# Proximity biotinylation around PhIL1 in Plasmodium falciparum schizonts: on-bead digest of streptavidin pull-downs, tagged versus untagged parasites

PhIL1 is a Plasmodium protein of the inner membrane complex, the flattened membrane sacs beneath the plasma membrane that support the glideosome motility machinery. Blood-stage parasites carrying PhIL1 fused to the promiscuous biotin ligase BirA and GFP, and untagged 3D7 parasites, were grown to late schizogony and given extra biotin for 8 hours. Both cultures also received compound 2, a PKG inhibitor that holds mature schizonts before egress. Parasites were freed from red cells with saponin, biotinylated proteins were captured on streptavidin beads and digested on the beads, and the released peptides were compared by isobaric tagging.

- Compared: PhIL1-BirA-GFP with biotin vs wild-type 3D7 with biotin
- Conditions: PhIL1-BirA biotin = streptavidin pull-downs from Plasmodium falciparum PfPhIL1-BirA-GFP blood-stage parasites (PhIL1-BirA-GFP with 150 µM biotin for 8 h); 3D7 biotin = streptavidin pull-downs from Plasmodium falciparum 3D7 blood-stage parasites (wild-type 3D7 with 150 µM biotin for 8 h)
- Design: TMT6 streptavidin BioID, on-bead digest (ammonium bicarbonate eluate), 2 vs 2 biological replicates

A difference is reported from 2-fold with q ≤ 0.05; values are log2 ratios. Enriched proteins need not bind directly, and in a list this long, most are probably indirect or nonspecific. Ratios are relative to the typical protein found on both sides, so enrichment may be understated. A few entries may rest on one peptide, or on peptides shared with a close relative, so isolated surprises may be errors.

Of 1168 proteins compared, 300 were enriched.

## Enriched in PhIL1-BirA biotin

| gene name | name | log2 ratio | q |
| --- | --- | --- | --- |
| PF3D7_0109000 | Photosensitized INA-labeled protein PHIL1,putative | +4.7 | 7e-06 |
| PF3D7_0423500 | Glideosome associated protein with multiple membrane spans 2 | +4.6 | 3e-05 |
| PF3D7_1003600 | Inner membrane complex protein 1c, putative | +4.6 | 8e-06 |
| PF3D7_1406800 | Glideosome associated protein with multiple membrane spans 3 | +4.4 | 8e-06 |
| PF3D7_0822900 | Uncharacterized protein | +4.4 | 7e-06 |
| PF3D7_0805200 | Gamete release protein, putative | +4.3 | 0.0001 |
| PF3D7_0308300 | Uncharacterized protein | +4.3 | 3e-05 |
| PF3D7_1236000 | Vesicle transport v-SNARE protein VTI1,putative | +4.2 | 3e-05 |
| PF3D7_1229300 | Rhoptry protein | +4.1 | 1e-05 |
| PF3D7_1312800 | Uncharacterized protein | +4.0 | 7e-06 |
| PF3D7_0525800 | Inner membrane complex protein 1g, putative | +3.8 | 2e-05 |
| PF3D7_0530300 | Uncharacterized protein | +3.7 | 7e-06 |
| PF3D7_0508900 | Uncharacterized protein | +3.7 | 7e-06 |
| PF3D7_1028900 | Inner membrane complex protein 1m, putative | +3.7 | 3e-05 |
| PF3D7_0415800 | RING zinc finger protein, putative | +3.7 | 2e-05 |
| PF3D7_1128200 | Multiprotein bridging factor type 1, putative | +3.7 | 7e-05 |
| ROPE | Repetitive organellar protein | +3.6 | 7e-06 |
| PF3D7_1327300 | Uncharacterized protein | +3.6 | 1e-05 |
| PF3D7_0623800 | Tyrosine kinase-like protein, putative | +3.6 | 1e-05 |
| PF3D7_1310700 | RNA-binding protein, putative | +3.5 | 6e-05 |
| PF3D7_0916000 | Sugar transporter, putative | +3.5 | 7e-06 |
| PF3D7_1247700 | Uncharacterized protein | +3.5 | 3e-05 |
| PF3D7_0814500 | Uncharacterized protein | +3.5 | 3e-05 |
| PF3D7_1442400 | Uncharacterized protein | +3.5 | 1e-05 |
| PF3D7_0207100 | Uncharacterized protein PF3D7_0207100 | +3.4 | 7e-06 |
| PF3D7_1450000 | Serine/threonine protein kinase, putative | +3.4 | 8e-06 |
| PF3D7_1455200 | Methyltransferase, putative | +3.4 | 6e-05 |
| PF3D7_0531100 | Uncharacterized protein | +3.4 | 7e-06 |
| PF3D7_1436200 | Basal complex protein BCP1 | +3.4 | 1e-05 |
| PF3D7_1423500 | Uncharacterized protein | +3.4 | 2e-05 |
| PF3D7_0613900 | Myosin E, putative | +3.4 | 1e-05 |
| MCA3 | Metacaspase-3 | +3.3 | 7e-06 |
| PF3D7_1354200 | Inositol-polyphosphate 5-phosphatase, putative | +3.3 | 1e-05 |
| PF3D7_1419600 | Uncharacterized protein | +3.3 | 6e-05 |
| PF3D7_1134300 | Uncharacterized protein | +3.3 | 5e-05 |
| MCA2 | Metacaspase-2 | +3.2 | 2e-05 |
| PF3D7_1346400 | VPS13 domain-containing protein, putative | +3.2 | 1e-05 |
| PF3D7_1364000 | Uncharacterized protein | +3.2 | 8e-06 |
| PF3D7_1140400 | Uncharacterized protein | +3.2 | 7e-05 |
| PF3D7_0203100 | Protein kinase, putative | +3.2 | 5e-05 |
| PF3D7_1014900 | Uncharacterized protein | +3.2 | 1e-05 |
| PF3D7_1356800 | Serine/threonine protein kinase, putative | +3.2 | 3e-05 |
| PF3D7_1365800 | Uncharacterized protein | +3.2 | 0.002 |
| PF3D7_1355600 | PhIL1 interacting protein PIP1 | +3.1 | 5e-05 |
| PF3D7_1129300 | Uncharacterized protein | +3.1 | 2e-05 |
| PF3D7_1246900 | RAC-beta serine/threonine protein kinase | +3.1 | 6e-05 |
| PF3D7_1227700 | Uncharacterized protein | +3.1 | 3e-05 |
| PF3D7_1446600 | Centrin-2 | +3.0 | 7e-05 |
| PF3D7_0303200 | HAD superfamily protein, putative | +2.9 | 2e-05 |
| PF3D7_0515400 | Uncharacterized protein | +2.9 | 1e-05 |
| PF3D7_1116100 | Serine esterase, putative | +2.9 | 1e-05 |
| PF3D7_0305200 | GRIP and coiled-coil domain-containing protein | +2.9 | 0.0001 |
| PF3D7_1455300 | Pv-fam-g protein | +2.9 | 0.0002 |
| PF3D7_1318700 | Uncharacterized protein | +2.9 | 8e-05 |
| PF3D7_1125800 | Kelch protein, putative | +2.8 | 2e-05 |
| PF3D7_0321100 | Uncharacterized protein | +2.8 | 1e-05 |
| PF3D7_1366600 | Signal recognition particle receptor alpha subunit | +2.8 | 1e-05 |
| PF3D7_1449100 | CLASP domain-containing protein, putative | +2.8 | 1e-05 |
| PF3D7_0318700 | Trophozoite stage antigen | +2.8 | 0.0002 |
| PF3D7_0403800 | Alpha/beta hydrolase, putative | +2.7 | 0.0003 |
| PF07_0021 | Uncharacterized protein PF07_0021 | +2.7 | 0.0002 |
| PF3D7_1018200 | Serine/threonine-protein phosphatase | +2.7 | 1e-05 |
| PF3D7_1460600 | Inner membrane complex sub-compartment protein 3 | +2.7 | 6e-05 |
| PF3D7_1441300 | Serine/threonine protein kinase, putative | +2.7 | 0.0001 |
| PF3D7_1003400 | Uncharacterized protein | +2.6 | 1e-05 |
| PF3D7_1351700 | Inner membrane complex protein 1f, putative | +2.6 | 2e-05 |
| PF3D7_1142100 | J domain-containing protein | +2.5 | 3e-05 |
| PF3D7_0906600 | Zinc finger protein, putative | +2.5 | 0.0002 |
| PF3D7_1246300 | Clathrin adaptor domain-containing protein, putative | +2.5 | 3e-05 |
| PF3D7_0813500 | PUB domain-containing protein, putative | +2.5 | 4e-05 |
| PF3D7_1351000 | Phosphatidylinositol transfer protein, putative | +2.5 | 3e-05 |
| CDPK2 | Calcium-dependent protein kinase 2 | +2.4 | 0.0003 |
| PF3D7_0407800 | Protein CINCH | +2.4 | 2e-05 |
| PF3D7_1231400 | Amino acid transporter, putative | +2.4 | 2e-05 |
| PF3D7_1019000 | Eukaryotic translation initiation factor subunit eIF2A, putative | +2.4 | 2e-05 |
| AK1 | Adenylate kinase 1 | +2.4 | 0.002 |
| PF3D7_0804900 | GTPase-activating protein, putative | +2.4 | 0.0003 |
| PK4 | Eukaryotic translation initiation factor 2-alpha kinase PK4 | +2.4 | 3e-05 |
| PF3D7_0704100 | Basal complex transmembrane protein 2 | +2.4 | 5e-05 |
| PF3D7_0714200 | Uncharacterized protein | +2.3 | 6e-05 |
| PF3D7_1353400 | Ran-binding protein, putative | +2.3 | 0.0004 |
| PF3D7_0102200 | Ring-infected erythrocyte surface antigen | +2.3 | 3e-05 |
| PF3D7_0419600 | Ran binding protein 1, putative | +2.3 | 0.0003 |
| PF3D7_0304100 | Inner membrane complex protein 1e, putative | +2.3 | 9e-05 |
| PF3D7_1125700 | Kelch protein, putative | +2.3 | 0.0003 |
| PF3D7_1116400 | Guanine nucleotide-exchange factor SEC12 | +2.3 | 3e-05 |
| PF3D7_1435600 | Uncharacterized protein | +2.3 | 3e-05 |
| PF3D7_1345600 | Inner membrane complex protein | +2.3 | 3e-05 |
| PF3D7_1121100 | Uncharacterized protein | +2.2 | 3e-05 |
| PF3D7_0304000 | Inner membrane complex protein 1a, putative | +2.2 | 9e-05 |
| PF3D7_1115800 | Uncharacterized protein | +2.2 | 0.0001 |
| PF3D7_1320700 | Uncharacterized protein | +2.2 | 0.0003 |
| PF3D7_1104100 | Syntaxin, Qa-SNARE family | +2.2 | 6e-05 |
| PF3D7_1439800 | Vesicle-associated membrane protein, putative | +2.2 | 0.0002 |
| PF3D7_0321500 | Peptidase, putative | +2.2 | 3e-05 |
| PF3D7_0919800 | TLD domain-containing protein | +2.2 | 6e-05 |
| PF3D7_1323700 | Glideosome associated protein with multiple membrane spans 1 | +2.2 | 6e-05 |
| PF3D7_0525200 | Structural maintenance of chromosomes protein 6,putative | +2.2 | 0.01 |
| PF3D7_0929600 | G2 protein, putative | +2.2 | 0.0004 |
| PF3D7_0914400 | At4g15545-like C-terminal domain-containing protein | +2.2 | 0.0002 |
| PF3D7_1343700 | Kelch protein K13 | +2.2 | 0.0004 |
| PF3D7_1308000 | Uncharacterized protein | +2.2 | 3e-05 |
| PF3D7_1235500 | mRNA methyltransferase, putative | +2.2 | 0.0001 |
| PF3D7_1411300 | DnaJ protein, putative | +2.2 | 6e-05 |
| PF3D7_1235200 | V-type K+-independent H+-translocating inorganic pyrophosphatase | +2.2 | 4e-05 |
| PF3D7_1332000 | Syntaxin, Qa-SNARE family | +2.1 | 0.0003 |
| PF3D7_1452500 | SNARE protein, putative | +2.1 | 5e-05 |
| PF3D7_0717600 | Uncharacterized protein | +2.1 | 6e-05 |
| PF3D7_1016000 | Uncharacterized protein | +2.1 | 0.0006 |
| PF3D7_0911100 | START domain-containing protein | +2.1 | 3e-05 |
| PF3D7_0709400 | Cg7 protein | +2.1 | 0.001 |
| PF3D7_1013900 | Translation initiation factor eIF-2B subunit delta, putative | +2.1 | 9e-05 |
| PF3D7_1026600 | Uncharacterized protein | +2.1 | 0.0007 |
| PF3D7_1421000 | DIX domain-containing protein, putative | +2.1 | 0.0002 |
| PF3D7_1111300 | SNARE protein, putative | +2.1 | 0.0003 |
| PF3D7_1223100 | cAMP-dependent protein kinase regulatory subunit | +2.1 | 0.0001 |
| PF3D7_1464500 | Uncharacterized protein | +2.1 | 4e-05 |
| PF3D7_1416600 | Uncharacterized protein | +2.1 | 0.004 |
| PF3D7_0609700 | Uncharacterized protein | +2.1 | 3e-05 |
| PF3D7_0920700 | CRAL/TRIO domain-containing protein, putative | +2.1 | 0.0002 |
| PF3D7_1239800 | Uncharacterized protein | +2.1 | 0.0004 |
| PF3D7_1325400 | Malaria antigen | +2.0 | 0.0004 |
| PF3D7_0703500 | Erythrocyte membrane-associated antigen | +2.0 | 3e-05 |
| PF3D7_0505700 | Uncharacterized protein | +2.0 | 8e-05 |
| PF3D7_1352400 | Uncharacterized protein | +2.0 | 5e-05 |
| PF3D7_0704000 | Uncharacterized protein | +2.0 | 9e-05 |
| PF3D7_0619000 | FPL domain-containing protein | +2.0 | 0.002 |
| PF3D7_1025900 | Uncharacterized protein | +2.0 | 0.0001 |
| PF3D7_1336800 | Nuclear movement protein, putative | +2.0 | 0.0006 |
| PF3D7_0930800 | Uncharacterized protein | +2.0 | 9e-05 |
| PF3D7_1138500 | Protein phosphatase PPM2 | +2.0 | 0.0001 |
| PF3D7_1138800 | WD repeat-containing protein, putative | +2.0 | 0.0002 |
| PF3D7_0606000 | Uncharacterized protein | +1.9 | 7e-05 |
| PF3D7_1344100 | Krox-like protein, putative | +1.9 | 5e-05 |
| PF3D7_1138700 | Uncharacterized protein | +1.9 | 5e-05 |
| PF3D7_1142300 | Uncharacterized protein | +1.9 | 0.002 |
| PF3D7_0508500 | Guanidine nucleotide exchange factor | +1.9 | 0.0003 |
| PF3D7_0316700 | HVA22/TB2/DP1 family protein, putative | +1.9 | 0.0001 |
| PF3D7_1341500 | Inner membrane complex suture component,putative | +1.9 | 7e-05 |
| PF3D7_1025000 | Formin 2, putative | +1.9 | 6e-05 |
| PF3D7_1128900 | Uncharacterized protein | +1.9 | 0.0006 |
| GCalpha | Guanylate cyclase alpha | +1.9 | 0.0003 |
| PF3D7_1251200 | Coronin | +1.9 | 5e-05 |
| PF3D7_0726400 | Uncharacterized protein | +1.8 | 6e-05 |
| PF3D7_0303400 | Palmitoyltransferase | +1.8 | 7e-05 |
| PF3D7_1337800 | Calcium-dependent protein kinase 5 | +1.8 | 0.0003 |
| PF3D7_1019600 | PH domain-containing protein | +1.8 | 6e-05 |
| PF3D7_1459600 | ENTH domain-containing protein | +1.8 | 5e-05 |
| PF3D7_0811300 | CCR4-associated factor 1 | +1.8 | 9e-05 |
| PF3D7_1036900 | Uncharacterized protein | +1.8 | 0.0001 |
| PF3D7_0722200 | Rhoptry-associated leucine zipper-like protein 1 | +1.8 | 5e-05 |
| PF3D7_1224000 | GTP cyclohydrolase I | +1.8 | 6e-05 |
| PF3D7_1427600 | CorA-like Mg2+ transporter protein, putative | +1.8 | 0.002 |
| PF3D7_1315300 | Uncharacterized protein | +1.8 | 7e-05 |
| PFC0245c | Protein DOP1 homolog PFC0245c | +1.8 | 9e-05 |
| PF3D7_0410300 | Protein phosphatase PPM1, putative | +1.8 | 0.0003 |
| PF14_0045 | Uncharacterized protein PF3D7_1404800 | +1.8 | 0.0003 |
| PF3D7_1012700 | NLI interacting factor-like phosphatase,putative | +1.8 | 0.0001 |
| PF3D7_1006700 | Uncharacterized protein | +1.8 | 0.0001 |
| PF3D7_1145400 | Dynamin-like protein | +1.7 | 0.0003 |
| PF3D7_1417200 | NOT family protein, putative | +1.7 | 6e-05 |
| PF3D7_1408700 | ubiquitinyl hydrolase 1 | +1.7 | 6e-05 |
| PF3D7_1110400 | Asparagine-rich antigen | +1.7 | 6e-05 |
| PF3D7_1030300 | Uncharacterized protein | +1.7 | 9e-05 |
| PF3D7_1307700 | TOM1-like protein, putative | +1.7 | 8e-05 |
| PF13_0277 | Uncharacterized protein PF13_0277 | +1.7 | 8e-05 |
| PF3D7_0926100 | Protein kinase, putative | +1.7 | 7e-05 |
| PF3D7_0910600 | SNARE protein | +1.7 | 0.0002 |
| PF3D7_1229800 | Myosin D | +1.7 | 0.0001 |
| PF3D7_0813000 | Uncharacterized protein | +1.7 | 0.0003 |
| GMPS | GMP synthase [glutamine-hydrolyzing] | +1.7 | 0.0008 |
| PF3D7_1015600 | Heat shock protein 60 | +1.7 | 0.002 |
| PF3D7_1308900 | mRNA-decapping enzyme 2, putative | +1.6 | 0.0001 |
| PF3D7_1466900 | Rhoptry protein, putative | +1.6 | 0.0003 |
| PFE0100w | RING finger protein PFE0100w | +1.6 | 0.0002 |
| PF3D7_1336200 | Uncharacterized protein | +1.6 | 0.0003 |
| PF3D7_1119900 | Protein transport protein SEC16, putative | +1.6 | 8e-05 |
| PF3D7_0419900 | Phosphatidylinositol 4-kinase, putative | +1.6 | 0.0005 |
| PFE0570w | MATH and LRR domain-containing protein PFE0570w | +1.6 | 0.0004 |
| PF3D7_0522400 | Chorein N-terminal domain-containing protein | +1.6 | 0.0005 |
| PFD0985w | AP2/ERF domain-containing protein PFD0985w | +1.6 | 0.0002 |
| PF3D7_1104900 | Calcium/calmodulin-dependent protein kinase,putative | +1.6 | 0.009 |
| PF3D7_0214700 | Uncharacterized protein | +1.6 | 0.02 |
| PF3D7_0302100 | Serine/threonine protein kinase | +1.6 | 0.0001 |
| PF3D7_0811500 | Histone-arginine methyltransferase CARM1,putative | +1.6 | 0.0005 |
| PF3D7_0418600 | Regulator of chromosome condensation, putative | +1.6 | 0.0002 |
| PF3D7_1407300 | Pre-mRNA-splicing factor 38B, putative | +1.6 | 0.0008 |
| PF3D7_0507600 | Cell differentiation protein, putative | +1.6 | 0.0007 |
| PF3D7_0103100 | Vacuolar protein sorting-associated protein 51,putative | +1.5 | 0.0007 |
| PF3D7_0805700 | Serine/threonine protein kinase, FIKK family | +1.5 | 0.0002 |
| PF3D7_0817600 | Uncharacterized protein | +1.5 | 0.0009 |
| PF3D7_1250600 | Translation initiation factor eIF-2B subunit beta, putative | +1.5 | 0.0005 |
| PF3D7_0924400 | Uncharacterized protein | +1.5 | 0.001 |
| PF3D7_0106300 | Calcium-transporting ATPase | +1.5 | 0.0001 |
| PDEalpha | cGMP-specific 3',5'-cyclic phosphodiesterase alpha | +1.5 | 0.0004 |
| PF3D7_1211800 | Polyubiquitin | +1.5 | 0.001 |
| PF3D7_0919900 | Regulator of chromosome condensation, putative | +1.5 | 0.0005 |
| PF3D7_0522200 | Transcription initiation factor TFIID subunit 10, putative | +1.5 | 0.01 |
| PF3D7_1224200 | BRO1 domain-containing protein, putative | +1.5 | 0.0004 |
| VPS26 | Vacuolar protein sorting-associated protein 26 | +1.5 | 0.002 |
| PF3D7_0707700 | E3 ubiquitin-protein ligase, putative | +1.5 | 0.0001 |
| PF3D7_0820900 | Uncharacterized protein | +1.5 | 0.0006 |
| PF3D7_1006800 | Single-strand telomeric DNA-binding protein GBP2, putative | +1.5 | 0.006 |
| PF3D7_0606600 | WD repeat-containing protein | +1.5 | 0.0002 |
| GAP50 | Glideosome-associated protein 50 | +1.5 | 0.0002 |
| PF3D7_1234100 | Bromodomain protein, putative | +1.4 | 0.0003 |
| PF3D7_1356600 | Regulator of chromosome condensation, putative | +1.4 | 0.001 |
| PF3D7_1311400 | AP-1 complex subunit mu-1 | +1.4 | 0.0004 |
| PF3D7_1205500 | Zinc finger protein, putative | +1.4 | 0.002 |
| PFF1365c | Putative E3 ubiquitin-protein ligase protein PFF1365c | +1.4 | 0.0003 |
| PF3D7_1414500 | Atypical protein kinase, ABC-1 family, putative | +1.4 | 0.0001 |
| PF3D7_1469100 | SNARE protein | +1.4 | 0.0007 |
| PF3D7_0626400 | Sec14 domain containing protein | +1.4 | 0.0003 |
| PF3D7_1458300 | Uncharacterized protein | +1.4 | 0.0003 |
| PF3D7_0108300 | Uncharacterized protein | +1.4 | 0.0009 |
| PF3D7_1450100 | Signal recognition particle 54 kDa protein | +1.4 | 0.002 |
| PF11_0207 | Uncharacterized protein PF3D7_1120000 | +1.4 | 0.03 |
| PF3D7_0307700 | Uncharacterized protein | +1.4 | 0.0009 |
| PF3D7_1412400 | PIPK domain-containing protein | +1.4 | 0.0004 |
| PF3D7_0504800 | Uncharacterized protein | +1.4 | 0.002 |
| PF3D7_1349500 | Uncharacterized protein | +1.4 | 0.009 |
| PF3D7_0615400 | Ribonuclease, putative | +1.4 | 0.0003 |
| PF3D7_0415900 | Ribosomal protein L15 | +1.4 | 0.0005 |
| RH1 | Reticulocyte-binding protein homolog 1 | +1.4 | 0.0005 |
| PF3D7_0210900 | Uncharacterized protein | +1.4 | 0.0003 |
| PF3D7_0604500 | GYF domain-containing protein | +1.4 | 0.0003 |
| PF3D7_0705500 | Inositol-phosphate phosphatase, putative | +1.3 | 0.0002 |
| PF3D7_0212100 | Transcription factor with AP2 domain(S) | +1.3 | 0.0004 |
| PF3D7_0935600 | Gametocytogenesis-implicated protein | +1.3 | 0.002 |
| CRT | Chloroquine resistance transporter | +1.3 | 0.03 |
| PF3D7_0604300 | Uncharacterized protein | +1.3 | 0.003 |
| PF3D7_0704600 | E3 ubiquitin-protein ligase | +1.3 | 0.004 |
| PF3D7_0707200 | Uncharacterized protein | +1.3 | 0.0004 |
| PF3D7_0930500 | Diacylglycerol kinase, putative | +1.3 | 0.002 |
| PF3D7_1032100 | mRNA-decapping enzyme subunit 1, putative | +1.3 | 0.001 |
| PF3D7_1347100 | DNA topoisomerase | +1.3 | 0.006 |
| PF3D7_0621400 | Pf77 protein | +1.3 | 0.002 |
| PF3D7_1146600 | CCAAT-box DNA binding protein subunit B | +1.3 | 0.0006 |
| PF3D7_0924000 | Patatin-like phospholipase, putative | +1.3 | 0.002 |
| PF3D7_0212400 | Uncharacterized protein | +1.3 | 0.0003 |
| PF3D7_1419400 | Uncharacterized protein | +1.3 | 0.0003 |
| PF3D7_0613700 | Syntaxin binding protein, putative | +1.3 | 0.003 |
| PF3D7_1306900 | U1 small nuclear ribonucleoprotein A, putative | +1.3 | 0.0004 |
| PF3D7_1416900 | Prefoldin subunit 2, putative | +1.3 | 0.005 |
| PF3D7_0914100 | Uncharacterized protein | +1.3 | 0.02 |
| PF3D7_0717100 | Macro domain-containing protein | +1.3 | 0.001 |
| PF3D7_0914900 | BSD-domain protein, putative | +1.2 | 0.003 |
| PF3D7_1212100 | Peripheral plastid protein 1, putative | +1.2 | 0.004 |
| PF3D7_1103800 | CCR4-NOT transcription complex subunit 1,putative | +1.2 | 0.0004 |
| PF3D7_1243400 | Uncharacterized protein | +1.2 | 0.0009 |
| PFC0760c | Protein PFC0760c | +1.2 | 0.0003 |
| PF3D7_1435700 | Ataxin-2 like protein, putative | +1.2 | 0.0007 |
| PF3D7_0804500 | RAVE complex protein Rav1 C-terminal domain-containing protein | +1.2 | 0.0006 |
| PF3D7_0824800 | Uncharacterized protein | +1.2 | 0.001 |
| PF3D7_0806500 | DnaJ protein, putative | +1.2 | 0.001 |
| PF3D7_1426800 | Uncharacterized protein | +1.2 | 0.0003 |
| PF3D7_1236100 | Clustered-asparagine-rich protein | +1.2 | 0.02 |
| PF3D7_1116000 | Rhoptry neck protein 4 | +1.2 | 0.0009 |
| PIP5K | Phosphatidylinositol 4-phosphate 5-kinase | +1.2 | 0.003 |
| PF3D7_1472200 | Histone deacetylase | +1.2 | 0.0003 |
| PF3D7_0216400 | Vacuolar protein sorting-associated protein 45,putative | +1.2 | 0.0006 |
| PF3D7_0704800 | Protein phosphatase PPM12, putative | +1.2 | 0.002 |
| PF3D7_1309700 | Vacuolar protein sorting-associated protein 18,putative | +1.2 | 0.0007 |
| PF3D7_0522100 | Uncharacterized protein | +1.2 | 0.0004 |
| PF3D7_1110500 | Vacuolar protein sorting-associated protein 35 | +1.2 | 0.0007 |
| GBP130 | Glycophorin-binding protein 130 | +1.2 | 0.002 |
| PF3D7_1324700 | SNARE protein, putative | +1.2 | 0.006 |
| PF3D7_0110500 | Bromodomain protein, putative | +1.2 | 0.002 |
| PF3D7_1423700 | NTF2 domain-containing protein | +1.2 | 0.0003 |
| PF3D7_1328500 | Alpha/beta-hydrolase, putative | +1.1 | 0.002 |
| PF3D7_0317700 | CPSF (Cleavage and polyadenylation specific factor), subunit A, putative | +1.1 | 0.002 |
| PF3D7_1457900 | Uncharacterized protein | +1.1 | 0.001 |
| PF3D7_0815800 | Vacuolar protein sorting-associated protein 9,putative | +1.1 | 0.0006 |
| PF3D7_1312900 | Eukaryotic translation initation factor 4 gamma | +1.1 | 0.002 |
| PF3D7_1415400 | Btz domain-containing protein | +1.1 | 0.0008 |
| PF3D7_0818900 | Heat shock protein 70 | +1.1 | 0.001 |
| GAP45 | Glideosome-associated protein 45 | +1.1 | 0.005 |
| PF3D7_1012000 | E3 ubiquitin-protein ligase, putative | +1.1 | 0.003 |
| PF3D7_1457000 | Signal peptide peptidase | +1.1 | 0.002 |
| PF3D7_1414800 | Small nuclear ribonucleoprotein-associated protein B, putative | +1.1 | 0.02 |
| PF3D7_0503500 | Protein kinase, putative | +1.1 | 0.0007 |
| PF3D7_1033100 | S-adenosylmethionine decarboxylase/ornithine decarboxylase | +1.1 | 0.003 |
| PF3D7_1343800 | Chloroquine resistance marker protein | +1.1 | 0.001 |
| PF3D7_1420600 | Pantothenate kinase, putative | +1.1 | 0.0009 |
| PF3D7_0909400 | Exoribonuclease, putative | +1.1 | 0.002 |
| PF3D7_1329100 | Myosin C | +1.1 | 0.0005 |
| PF3D7_0629800 | Cullin-like protein, putative | +1.1 | 0.01 |
| PF3D7_0519700 | FoP domain-containing protein, putative | +1.1 | 0.004 |
| PF3D7_0907000 | Uncharacterized protein | +1.1 | 0.01 |
| PF3D7_0724700 | Uncharacterized protein | +1.1 | 0.002 |
| PF3D7_1367100 | U1 small nuclear ribonucleoprotein, putative | +1.1 | 0.0008 |
| PF3D7_1443000 | Serine/threonine protein kinase | +1.1 | 0.001 |
| PF3D7_0812500 | RNA-binding protein, putative | +1.1 | 0.004 |
| PF3D7_1467900 | Rab GTPase activator, putative | +1.0 | 0.002 |
| PF3D7_1027800 | 60S ribosomal protein L3 | +1.0 | 0.001 |
| PF3D7_1210600 | Kelch domain-containing protein | +1.0 | 0.008 |
| PF3D7_0802600 | Adenylyl cyclase beta | +1.0 | 0.003 |
| PF3D7_1409400 | COPI associated protein | +1.0 | 0.001 |
| PF3D7_1014100 | Merozoite surface protein MSA180 | +1.0 | 0.003 |

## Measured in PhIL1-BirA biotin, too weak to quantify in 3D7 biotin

| gene | description | replicates detected |
| --- | --- | --- |
| PF3D7_1431900 | Inner membrane complex suture component,putative | 2/2 |

PhIL1 itself tops the list, as expected for a bait that biotinylates itself. Close behind it are GAPM2, IMC1c and GAPM3, and further down are other inner membrane complex and glideosome components: IMC1g, IMC1m, the basal complex protein BCP1 and an IMC suture component. The comparison is against untagged parasites, so proteins that bind streptavidin nonspecifically or carry natural biotin cancel out, but some weaker hits may still be background.